Pyruvate carboxylase, mitochondrial (Pc) in Mus musculus (entries 1 to 235 of 470)

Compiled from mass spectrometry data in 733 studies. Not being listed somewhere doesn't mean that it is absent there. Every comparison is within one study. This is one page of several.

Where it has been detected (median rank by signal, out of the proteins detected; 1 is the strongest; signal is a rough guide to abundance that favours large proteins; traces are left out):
• kidney tubules | rank 13 of 6100 (2 studies)
• type II pneumocytes | rank 17 of 1600 (1 study)
• kidney | rank 31 of 4600 (25 studies, middle half 19 to 66)
• adipose tissue | rank 43 of 6500 (1 study)
• gonadal adipose tissue | rank 47 of 6400 (1 study)
• hepatocytes | rank 49 of 5300 (4 studies, 9 to 550)
• epididymal white adipose tissue | rank 46 of 4600 (4 studies, 16 to 160)
• kidney cortex | rank 33 of 1700 (2 studies, 20 to 46)
• subcutaneous adipose tissue | rank 64 of 6200 (2 studies, 50 to 79)
• liver | rank 56 of 4400 (84 studies, middle half 33 to 92)
• subcutaneous white adipose tissue | rank 67 of 6100 (3 studies, 31 to 73)
• gastric epithelial cells | rank 58 of 4400 (1 study)
• visceral adipose tissue | rank 79 of 6300 (2 studies, 48 to 110)
• brown adipose tissue | rank 66 of 4300 (11 studies, middle half 42 to 87)
• submandibular gland | rank 84 of 3900 (1 study)
• colon epithelium (Mus musculus with Citrobacter rodentium) | rank 110 of 6300 (1 study)
• mini-oocytes | rank 120 of 6000 (1 study)
• EpH4 cells | rank 72 of 1800 (1 study)
• induced regulatory T cells | rank 110 of 3800 (1 study)
• gonadal white adipose tissue | rank 56 of 1000 (1 study)
• pancreatic islets | rank 130 of 5500 (5 studies, 67 to 270)
• cortical cultures | rank 130 of 4200 (1 study)
• glomerulus | rank 140 of 4200 (5 studies, 68 to 1400)
• cortico-hippocampal neurons | rank 140 of 3800 (1 study)
• colon epithelial cells | rank 180 of 5800 (4 studies, 120 to 250)
• lymph node fibroblastic reticular cells | rank 130 of 2800 (1 study)
• MIN6 cells | rank 190 of 5600 (2 studies, 100 to 280)
• Purkinje cells | rank 130 of 2600 (1 study)
• hippocampal slice culture | rank 110 of 1800 (1 study)
• mixed forebrain culture | rank 150 of 3300 (1 study)
• cortical cultures (Mus musculus with Human alphaherpesvirus 1) | rank 180 of 4100 (1 study)
• distal colon | rank 220 of 6000 (1 study)
• astrocytes | rank 240 of 6800 (2 studies, 190 to 300)
• back skin | rank 180 of 3600 (1 study)
• sublingual gland | rank 190 of 3900 (1 study)
• ventral tegmental area | rank 200 of 3200 (1 study)
• tendon | rank 210 of 3600 (1 study)
• medial prefrontal cortex | rank 180 of 2400 (1 study)
• trachea | rank 130 of 1300 (1 study)
• forebrain | rank 250 of 4700 (2 studies, 200 to 300)
• muscle | rank 170 of 2200 (2 studies, 150 to 200)
• rectus femoris muscle | rank 190 of 2700 (1 study)
• spermatocytes | rank 320 of 7000 (1 study)
• diaphragm | rank 300 of 6100 (1 study)
• suprachiasmatic nucleus | rank 160 of 1500 (1 study)
• stomach | rank 360 of 7700 (3 studies, 280 to 1300)
• abscess interface (Mus musculus with Staphylococcus aureus) | rank 200 of 2200 (1 study)
• pancreatic beta cells | rank 220 of 2700 (2 studies, 210 to 230)
• dentate gyrus | rank 260 of 3800 (2 studies, 170 to 360)
• granulosa cells | rank 240 of 3200 (1 study)
• midbrain | rank 330 of 5100 (1 study)
• late 2-cell embryo | rank 340 of 5200 (2 studies, 320 to 360)
• prefrontal cortex | rank 340 of 5100 (3 studies, 320 to 540)
• late 1-cell embryo | rank 350 of 5200 (2 studies)
• triceps brachii muscle | rank 220 of 2000 (1 study)
• brain | rank 330 of 4200 (41 studies, middle half 210 to 550)
• lung | rank 360 of 5000 (20 studies, middle half 140 to 530)
• full-grown oocytes | rank 290 of 3200 (2 studies, 180 to 410)
• pancreas | rank 440 of 7000 (3 studies, 390 to 560)
• cerebral cortex | rank 320 of 3600 (13 studies, middle half 170 to 520)
• MII oocytes | rank 390 of 5200 (3 studies, 360 to 430)
• sperm | rank 330 of 3400 (2 studies, 130 to 530)
• renal proximal tubule cells | rank 250 of 2000 (1 study)
• striatum | rank 390 of 4700 (11 studies, middle half 280 to 640)
• colon enterocytes | rank 230 of 1500 (1 study)
• olfactory bulb | rank 440 of 5200 (2 studies, 170 to 700)
• kidney abscess (Mus musculus with Staphylococcus aureus) | rank 280 of 2100 (1 study)
• testis | rank 440 of 5200 (7 studies, 420 to 1300)
• brain endothelial cells | rank 410 of 4300 (5 studies, 120 to 650)
• spermatogonia | rank 490 of 5900 (2 studies, 450 to 530)
• circle of Willis | rank 410 of 4000 (1 study)
• lung tumor | rank 470 of 5000 (2 studies, 310 to 620)
• hippocampus | rank 420 of 4100 (37 studies, middle half 300 to 590)
• NCU10K cells | rank 400 of 3600 (1 study)
• cortex | rank 400 of 3400 (4 studies, 260 to 2800)
• aorta | rank 460 of 4400 (3 studies, 120 to 900)
• Y1 cells | rank 410 of 3400 (1 study)
• aortic arch | rank 250 of 1300 (2 studies, 250 to 260)
• spinal cord | rank 400 of 3300 (6 studies, 160 to 960)
• liver sinusoidal endothelial cells | rank 580 of 6500 (1 study)
• hippocampal neurons | rank 620 of 7300 (2 studies, 530 to 700)
• cancer-associated fibroblasts | rank 540 of 5500 (1 study)
• pulmonary artery smooth muscle cells | rank 340 of 2200 (1 study)
• cardiomyocytes | rank 440 of 3700 (2 studies, 370 to 520)
• podocytes | rank 550 of 5500 (2 studies, 410 to 690)
• thalamus | rank 290 of 1500 (1 study)
• kidney glomerulus | rank 700 of 8800 (1 study)
• glomeruli | rank 740 of 9700 (1 study)
• skin | rank 570 of 5400 (2 studies, 410 to 730)
• orthotopic ovarian tumor | rank 240 of 930 (1 study)
• Ba/F3 cells | rank 560 of 4900 (3 studies, 450 to 920)
• motor cortex | rank 360 of 2100 (1 study)
• dorsal root ganglion | rank 710 of 7900 (3 studies, 320 to 1100)
• 4-cell embryo | rank 330 of 1700 (4 studies, 280 to 390)
• ventral mesencephalon | rank 310 of 1500 (1 study)
• cortical neurons (Mus musculus with West Nile virus) | rank 570 of 4800 (1 study)
• hypothalamus | rank 460 of 3300 (7 studies, 270 to 840)
• cerebellum | rank 480 of 3500 (10 studies, middle half 350 to 580)
• germinal vesicle oocytes | rank 500 of 3800 (2 studies, 470 to 540)
• nucleus accumbens | rank 320 of 1500 (3 studies, 260 to 440)
• feces (microbial community with Mus musculus) | rank 140 of 310 (1 study)
• 8-cell embryo | rank 360 of 1900 (4 studies, 270 to 420)
• thymus | rank 740 of 7900 (2 studies, 540 to 940)
• embryo head | rank 720 of 7400 (1 study)
• corpus callosum | rank 600 of 5100 (2 studies, 290 to 920)
• cecum | rank 550 of 4200 (1 study)
• sciatic nerve | rank 710 of 6400 (5 studies, 500 to 800)
• feces | rank 280 of 990 (1 study)
• morula | rank 440 of 2400 (4 studies, 360 to 1100)
• ovary | rank 740 of 6900 (2 studies, 140 to 1300)
• cortical GFP-negative cells | rank 560 of 3900 (2 studies, 510 to 610)
• quadriceps muscle | rank 550 of 3700 (2 studies, 310 to 790)
• cytotoxic T cells | rank 740 of 6600 (5 studies, 610 to 1900)
• medial forebrain bundle | rank 350 of 1500 (1 study)
• skeletal muscle fibers | rank 400 of 1800 (1 study)
• round spermatids | rank 740 of 6100 (2 studies, 630 to 840)
• caudate putamen | rank 370 of 1500 (1 study)
• cerebral microvessels | rank 460 of 2300 (1 study)
• lung neutrophils | rank 600 of 3800 (1 study)
• 1-cell embryo | rank 440 of 2000 (2 studies, 440 to 450)
• GT1-7 cells | rank 600 of 3700 (1 study)
• 3T3-L1 adipocytes | rank 540 of 3000 (1 study)
• 2-cell embryo | rank 430 of 1800 (2 studies, 420 to 440)
• left ventricle | rank 680 of 4600 (3 studies, 280 to 760)
• skeletal muscle | rank 590 of 3300 (13 studies, middle half 560 to 780)
• reprogrammed hepatocytes | rank 660 of 3800 (1 study)
• frontal cortex | rank 700 of 4200 (3 studies, 560 to 720)
• blastocyst | rank 710 of 4200 (5 studies, 570 to 1900)
• T-cell blasts | rank 710 of 4100 (1 study)
• heart infarct border zone | rank 600 of 2900 (1 study)
• soleus muscle | rank 730 of 4200 (7 studies, 290 to 1200)
• large intestine | rank 960 of 7300 (1 study)
• colon absorptive progenitor cells | rank 460 of 1600 (1 study)
• calvarial osteoblasts | rank 790 of 4800 (1 study)
• Th17 cells | rank 770 of 4600 (2 studies, 290 to 1300)
• colon (Mus musculus with Citrobacter rodentium) | rank 790 of 4700 (1 study)
• metaphase II oocytes | rank 460 of 1600 (1 study)
• heart | rank 660 of 3300 (32 studies, middle half 440 to 850)
• inhibitory forebrain neurons | rank 710 of 3800 (1 study)
• extensor digitorum longus muscle | rank 680 of 3400 (2 studies, 650 to 710)
• proximal colon | rank 900 of 5900 (1 study)
• LM3 cells | rank 890 of 5800 (1 study)
• oocytes | rank 540 of 2000 (5 studies, 220 to 710)
• forebrain excitatory neurons | rank 820 of 4700 (1 study)
• gastrocnemius muscle | rank 660 of 3100 (6 studies, 410 to 950)
• cortical thymic epithelial cells | rank 660 of 2900 (1 study)
• back skin dermis | rank 530 of 1900 (1 study)
• fibroblasts | rank 880 of 4800 (1 study)
• Neuro-2a cells | rank 1100 of 6900 (3 studies, 530 to 1500)
• intestinal crypts | rank 820 of 4100 (1 study)
• mesangial cells | rank 770 of 3500 (1 study)
• nucleus pulposus | rank 850 of 4300 (1 study)
• intestinal epithelial cells | rank 1100 of 7300 (1 study)
• Th2 cells | rank 1100 of 7200 (1 study)
• ileum | rank 820 of 3800 (2 studies, 480 to 1200)
• cortical neurons | rank 940 of 4900 (9 studies, middle half 590 to 950)
• ear dermis | rank 600 of 2000 (1 study)
• tibialis anterior muscle | rank 600 of 2000 (3 studies, 520 to 1900)
• lung fibroblasts | rank 1100 of 7100 (1 study)
• heart left ventricle | rank 660 of 2200 (7 studies, 400 to 1500)
• CLU177 cells | rank 920 of 4100 (1 study)
• E0771 cells | rank 1100 of 6000 (1 study)
• embryo | rank 1100 of 5400 (2 studies, 320 to 1800)
• muscle-tendon junction | rank 860 of 3400 (1 study)
• brainstem | rank 860 of 3300 (1 study)
• colon | rank 990 of 4400 (8 studies, middle half 670 to 1500)
• oocytes and preimplantation embryos | rank 780 of 2600 (1 study)
• neural retina | rank 1200 of 6200 (2 studies, 680 to 1700)
• hippocampal CA pyramidal cell layer | rank 970 of 3800 (1 study)
• paw skin | rank 1300 of 6900 (2 studies, 1300 to 1400)
• colon crypt stem cells | rank 640 of 1600 (1 study)
• muscle stem cells | rank 1200 of 5900 (2 studies, 1200 to 1300)
• spinal cord neural stem cells | rank 1200 of 5400 (1 study)
• small intestine epithelium | rank 1100 of 4200 (2 studies, 860 to 1300)
• colon secretory progenitor cells | rank 570 of 1100 (1 study)
• spinal cord stem cell cultures | rank 1200 of 4900 (1 study)
• embryonic cerebral cortex | rank 1400 of 6200 (2 studies, 1100 to 1600)
• mammary xenograft tumor (Homo sapiens with Mus musculus) | rank 1600 of 8100 (1 study)
• bEnd.3 cells | rank 1300 of 5300 (2 studies, 960 to 1600)
• intestine | rank 1600 of 8000 (1 study)
• thoracic aorta | rank 1200 of 4400 (2 studies, 80 to 2300)
• glomerular endothelial cells | rank 1200 of 4000 (1 study)
• bone marrow-derived dendritic cells (Mus musculus with Murine coronavirus) | rank 940 of 2600 (1 study)
• colonic mucus | rank 730 of 1500 (1 study)
• primary neurons | rank 1300 of 5000 (2 studies, 200 to 2500)
• bone marrow-derived dendritic cells | rank 960 of 2600 (1 study)
• cultured hippocampal neurons | rank 1300 of 4400 (1 study)
• AML cells | rank 1400 of 5600 (1 study)
• retina | rank 1300 of 4400 (13 studies, middle half 860 to 1500)
• NIH-3T3 cells | rank 1300 of 4600 (6 studies, 1000 to 3000)
• neural stem cells | rank 1200 of 4000 (3 studies, 490 to 2700)
• dentate gyrus granule cell layer | rank 1200 of 3700 (1 study)
• intestinal organoids | rank 1400 of 4600 (3 studies, 510 to 3300)
• lymph node T cells | rank 1700 of 7000 (1 study)
• microglia | rank 1500 of 5600 (10 studies, middle half 1100 to 1900)
• pelvis | rank 1600 of 6100 (1 study)
• cornea | rank 680 of 1100 (1 study)
• flexor digitorum brevis muscle | rank 860 of 1700 (1 study)
• prostate | rank 1200 of 3100 (2 studies, 720 to 1600)
• CGR8 cells | rank 1600 of 6000 (1 study)
• hematopoietic stem cells | rank 1500 of 4900 (2 studies, 360 to 2700)
• forepaw | rank 1300 of 3500 (1 study)
• preosteoclasts | rank 1700 of 5600 (1 study)
• head | rank 1700 of 5800 (1 study)
• cardiac endothelial cells | rank 1100 of 2100 (1 study)
• skin fibroblasts | rank 1700 of 5400 (1 study)
• CD8+ T cells | rank 1900 of 6700 (8 studies, middle half 1500 to 2300)
• bone marrow | rank 1600 of 4400 (4 studies, 710 to 3200)
• Pfa1 embryonic fibroblasts | rank 1100 of 1900 (1 study)
• MEF cells | rank 1700 of 5100 (1 study)
• embryonic fibroblasts | rank 1800 of 5500 (23 studies, middle half 1300 to 2400)
• cochlea | rank 890 of 1300 (1 study)
• immortalized macrophages | rank 1700 of 4900 (1 study)
• MutuDC cells | rank 2000 of 6400 (1 study)
• C2C12 myotubes | rank 1500 of 3600 (3 studies, 870 to 1600)
• hepatoma cells | rank 2400 of 8600 (1 study)
• bone marrow-derived macrophages | rank 2100 of 6500 (3 studies, 1800 to 3300)
• pancreatic epithelial cells | rank 1900 of 5400 (1 study)
• BV-2 cells | rank 2100 of 6200 (3 studies, 710 to 2500)
• embryonic stem cells | rank 1900 of 5100 (20 studies, middle half 1700 to 2600)
• aortic root | rank 1300 of 2400 (1 study)
• C2C12 cells | rank 2100 of 6100 (2 studies, 1900 to 2300)
• spleen | rank 2400 of 8200 (6 studies, 1100 to 3600)
• small intestine | rank 2100 of 6000 (2 studies, 1700 to 2500)
• mIMCD-3 cells | rank 1900 of 5100 (2 studies, 1400 to 2500)
• tail tendon | rank 1300 of 2300 (1 study)
• lung adenocarcinoma cells | rank 2000 of 5500 (1 study)
• activated splenocytes | rank 2000 of 5000 (1 study)
• dorsal root ganglion macrophages | rank 1200 of 1900 (1 study)
• urine | rank 1300 of 2000 (1 study)
• B16-F10 cells | rank 2500 of 7400 (1 study)
• pericytes | rank 2100 of 5000 (1 study)
• BMA3.1A7 cells | rank 2200 of 5500 (1 study)
• pancreatic cancer organoids | rank 2100 of 5100 (1 study)
• saliva | rank 1600 of 2700 (1 study)